## LOC100777958 – Flavin-containing monooxygenase in Glycine max [C6TES3]

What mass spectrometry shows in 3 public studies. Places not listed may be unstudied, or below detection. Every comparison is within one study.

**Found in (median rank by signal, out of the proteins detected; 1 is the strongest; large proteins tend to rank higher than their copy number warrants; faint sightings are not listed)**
seed: no. 1700 of 3500 (1 study)
alternative protein food: no. 2400 of 4300 (1 study)
leaf: no. 4300 of 7200 (1 study)